== ywqJ (Toxin YwqJ), Bacillus subtilis ==

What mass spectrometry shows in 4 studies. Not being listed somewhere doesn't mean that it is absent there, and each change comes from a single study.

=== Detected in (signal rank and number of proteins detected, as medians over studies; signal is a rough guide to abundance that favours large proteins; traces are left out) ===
pellicle biofilm [#950 of 2500 (1 study)]
cultured cells [#850 of 1700 (3 studies, 680 to 1500)]

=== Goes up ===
Bacillus subtilis cultures grown in LB medium at 37 °C | 60 min at 54 °C vs before heat shock, ymcA deletion | 3.3x (n=3)
Bacillus subtilis 168 cells grown in LB | transition phase vs late exponential phase, (p)ppGpp0 mutant | 1.7x (n=4)

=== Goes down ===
Bacillus subtilis PY79 cells with clean deletion of rsbRA-rsbS and all other stressosome components | 3% ethanol (60 min) vs untreated, in stressosome deletion strain | quantified only in Deletion untreated (n=3)